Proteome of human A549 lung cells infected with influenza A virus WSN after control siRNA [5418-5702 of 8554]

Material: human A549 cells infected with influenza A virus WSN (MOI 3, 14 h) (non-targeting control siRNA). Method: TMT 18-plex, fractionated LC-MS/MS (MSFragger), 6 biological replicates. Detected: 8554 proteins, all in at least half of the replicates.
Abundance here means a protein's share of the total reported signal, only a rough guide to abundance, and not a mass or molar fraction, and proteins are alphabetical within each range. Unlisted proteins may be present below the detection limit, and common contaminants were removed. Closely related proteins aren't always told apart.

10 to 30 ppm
ACBD6
AGPAT1
ANKRD52
APOBEC3F
ATF7IP
ATOX1
B3GALT6
BROX
C11orf54
CCNY
CENPI
CHPF2
CIZ1
COMMD7
CTU2
ENDOG
FHIP2B
GRPEL2
IDUA
IFT80
IQSEC1
KAT8
LRRC14
LTBR
METTL15
MLLT3
MUL1
NANP
NUF2
OSGEP
PALD1
PKMYT1
POLE2
POLG2
RAB43
RBL1
RBM24
REEP3
RNF121
RPAP1
RPP14
SEC14L2
SERINC1
SLC23A2
SOS1
SSH1
STAMBPL1
SYNJ2
TAF5L
TDP1
TOM1L1
TRERF1
TSPAN15
TTF2
UBIAD1
USP13
ZNG1B

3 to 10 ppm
AAMP
ABL2
ADNP2
AGA
AGTPBP1
AHDC1
AMOTL1
ANGEL2
ANKRD2
ANTXR1
APH1A
ARHGEF16
ARL13B
ARL6
ARMH3
ASXL2
BABAM1
BCORL1
BDH1
BECN1
BICRA
BLOC1S1
BMI1
BMP2K
BPGM
BRD9
C3orf38
CA8
CAMSAP3
CARNMT1
CASP3
CASTOR2
CAVIN3
CBS
CDC123
CDC42EP4
CDCA5
CENPP
CENPU
CEP43
CHEK1
CLK3
CMPK1
CNEP1R1
CNOT7
CNST
CRBN
CRYM
CST3
CTDNEP1
DCLK2
DDX3Y
DIP2A
DMAC2L
DOHH
DPH6
DPM3
DPY19L3
DUSP3
EIF4EBP1
ELP6
EMC4
ENOSF1
FAM171A1
FCHSD1
FKBP11
FRA10AC1
FXN
GABARAPL1
GATD1
GEMIN2
GFOD1
GLMN
HAUS3
HMCES
HMG20B
HPDL
HSPB8
IFI30
IFT122
IFT70A
INSR
INTS2
ITSN1
IVNS1ABP
JADE2
KCTD3
LAMTOR4
LENG9
LETMD1
LRATD2
LRCH3
LZTS2
MANBAL
MAP2K4
MAP3K3
MARF1
MAX
MDP1
MEAF6
MED13
MED29
MITD1
MOB4
MRM2
MRPL33
MSRA
MTA3
MTERF2
MTIF3
MTMR12
MTNAP1
MTRF1
MVK
MYL6B
MYORG
NCAPH2
NDRG3
NECAP2
NMT2
NOP10
NRBF2
NRF1
NUDT14
NUDT4B
NUS1
OVCA2
OXNAD1
PAFAH2
PAN2
PAPOLG
PATZ1
PCNX3
PHF10
PHKG2
PI4KB
PIGB
PIGG
PIMREG
PLEKHA2
PLEKHG2
POLR2K
PPP2R2D
PRDM2
PSD3
PTER
PTP4A2
PTPRG
PUDP
RAB3IP
RAB4B
RABAC1
RABEPK
RAD1
RALGPS2
RAMAC
RBBP9
RBCK1
RELCH
REXO2
RFK
RFTN1
RIPOR1
RMND1
RNF126
RPA3
RPE
RTEL1
SAMD9
SARM1
SDHAF3
SDSL
SECISBP2
SFXN5
SGO1
SGSH
SHB
SIRT5
SLC25A17
SLC25A26
SLC25A44
SLC35F3
SMAP1
SMCR8
SMTN
SMURF2
SMYD3
SP4
SPP1
SRP19
TAF10
TAF8
TANGO6
TARBP1
TEAD3
TECPR1
TENM3
TEP1
TFAP2C
TFPI
TIMM22
TLCD3A
TMCC1
TMEM161A
TMEM68
TMOD1
TMUB1
TPMT
TRAF3IP1
TRAPPC1
TTC33
TTK
TVP23C
TWNK
UAP1
UBAP1
UNC119B
UNK
USP25
USP33
VPS25
VPS37C
WDR45B
ZCCHC17
ZCCHC4
ZNF407
ZNF706
ZNF771